**Positive-mode serum metabolites of chow-fed tumour-bearing mice given an isotype control antibody**

Female C57BL/6J mice carrying subcutaneous B16-OVA melanomas were fed grain-based chow and injected with an isotype control antibody. These mice are the control for anti-PD-1 treatment on chow. Serum was extracted in methanol and analysed by HILIC LC-MS in positive ion mode.

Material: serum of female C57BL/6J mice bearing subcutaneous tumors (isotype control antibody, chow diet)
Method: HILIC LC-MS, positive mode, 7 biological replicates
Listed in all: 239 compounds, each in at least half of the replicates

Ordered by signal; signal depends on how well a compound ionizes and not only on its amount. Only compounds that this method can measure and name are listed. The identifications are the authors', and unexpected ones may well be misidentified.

PC 18:2_16:0; PC 16:0/18:2; Carnitine; CAR 2:0; Creatine; PC 18:0/18:2; PC 16:0/20:4; LPC 18:1; PE 20:4_19:0; PC 16:0/22:6; LPC 22:6; Proline betaine; PC 16:0/20:3; PC 20:4_18:0; SM 18:1;O2/16:0; PC 16:0/16:0; LPC 16:0; PC 22:6_18:0; LPC 18:2; LPC 18:0; PC 20:5_16:0; PC 18:1/22:6; Creatinine; PC 17:0/18:2; Trimethylamine N-oxide.
LPE 20:0; Citrulline; PC 16:0/16:1; PC 16:1_18:2; Alanine; gamma-Butyrobetaine; Acetylcholine; LPC 20:4; CAR 4:0; LPE 22:6; LPE 18:2; Hypoxanthine; Adenosine; PC 18:2_15:0; LPC 14:0; Glycerophosphocholine; CAR 3:0; LPC 20:2; LPC 22:5; PC 14:0/18:2; PE 18:2/22:2; PC 18:2_19:0; PC 18:2/22:6; PC P-36:3; Indole-3-acetamide.
4-Hydroxyindole; PC 22:6_16:1; PC 18:2_17:1; PC 16:0/14:0; PC 17:0/22:6; Dimethylglycine; PC 17:1_16:0; PE P-19:1/18:0; CAR 4:0;OH; LPC 20:0; PC 22:6_20:2; PE 20:4_18:0; Trimethylhistidine; CAR 18:1; LPC 20:3; Nicotinamide; Pyroglutamine; PE 16:0/22:6; Methylhistidine; Thymine; 4-Guanidinobutanoic acid; PC P-38:4; SM 18:1;O2/24:1; PC 18:0/20:2; Cytosine.
Propionylglycine; PC 16:0_19:1; N1-Methyl-4-pyridone-3-carboxamide; LPC O-18:1; N-Acetylvaline; Pro-Leu; CAR 18:2; Imidazole propionic acid; Methylimidazoleacetic acid; CAR 16:0; PC P-40:6; 2-Methylbutyrylcarnitine; PC 16:0_15:0; Dimethylarginine; LPC 24:0; PC P-38:6; LPE 22:1; PC P-38:3; LPE 18:0; PE 16:0/20:4; Ornithine; LPC O-18:2; PE 38:6; N-Acetylhistidine; Phenylalanine.
PC 15:0/22:5; LPC 22:0; LPE 20:4; PC 39:4; Pipecolic acid; PC P-34:2; PE P-18:0/22:6; CAR 6:0; Methionine sulfoxide; LPC O-16:1; PC P-36:2; PC 20:4_20:0; PE 18:0/18:0; PC 18:3_16:1; Glutaminyl-Glutamic acid; CAR 10:1; CAR 14:2; CAR 14:0; PE O-18:0/22:6; 3-Hydroxyanthranilic acid; LPC O-18:0; N-Carbamoylsarcosine; PE 18:2_18:1; N-Acetylarginine; PE P-38:5.
PE P-18:0/20:4; LPC 22:4; PE P-35:0; N5-(4-Methoxybenzyl)glutamine; PC 20:1_22:6; SM 18:1;O2/14:0; Deoxycytidine; PC 20:4_22:6; PE 18:0/22:6; CAR 12:0; Ecgonine; 4-(Trimethylammonio)but-2-enoic acid; PE 18:1/22:6; DG 36:4; CAR 16:2; LPE 18:1; LPC 16:1; PE P-16:0/20:4; 1-Methylnicotinamide; Pyridoxal; PC 22:6_19:0; PE 42:7; Oleoylethanolamide; Leucyl-Alanine; PC 16:1_20:5.
7-Ketocholesterol; Carnosine; CAR 12:1; Leucyl-Glycine; N-Acetyllysine; 1-Methylguanine; LPC 22:1; LPE O-16:1; CAR 10:0; Trimethyllysine; CAR 16:1; PC 20:0/22:6; PE 36:3; PE 20:4_18:1; PE P-16:0/22:6; Lysyl-Glycine; Sphingosine; PC 22:6_20:3; PE P-18:1/22:6; LPC 20:1; SM 18:1;O2/24:0; PG 16:0_18:0; LPE 22:0; Cer 18:1;O2/24:1; N-Acetylhistamine.
CAR 14:2;OH; 5'-Methylthioadenosine; SM 18:1;O2/22:0; Glutamyl-Alanine; Formiminoglutamic acid; 5-Methylcytidine; DG 40:8; Phosphonoacetaldehyde; CAR 18:1;OH; DG 36:5; CAR DC4:0; Imidazoleacetic acid; CAR 10:2; Glutarylcarnitine; CAR DC6:0; DG 36:3; 5-Methylcytosine; PC 20:4_16:0; Neosolaspigenin; PC 28:0; Val-Val; PC 30:1; PC 30:0; Pro-Thr; CAR 3:0;DC.
CAR 18:0;O; DG 38:6; CAR 16:1;O; PE 34:1; N-Monomethylarginine; Diaminopimelic acid; LPE 24:0; PE 16:0/20:5; Homocitrulline; CAR 14:0;O; CAR 16:0;OH; LPE 18:3; Homocarnosine; 3-Methoxytyramine; DG 40:7; DG 38:5; LPE 22:5; O-Benzylserine; CAR 3:1; Ribothymidine; Guanidinosuccinic acid; Cer 18:1;O2/22:0; N-Methylisoleucine; Glutamine; alpha-Linolenoyl ethanolamide.
PC 36:5; N-Palmitoyltyrosine; PC 18:1/20:4; Taurocyamine; Creatine phosphate; LPE 16:0; CAR 18:3: detected in 6 of 7; Formylglutathione; Riboflavin; Fructoselysine; Glutaurine; CAR 17:0; Arginyl-Alanine; PS 30:1.

Phosphatidylcholines, led by PC 18:2_16:0 and PC 16:0/18:2, rank with carnitine, acetylcarnitine (CAR 2:0) and creatine among the strongest signals, alongside many lysophosphatidylcholines. Proline betaine, a plant-derived osmolyte, ranks high in these chow-fed mice, and trimethylamine N-oxide is also detected.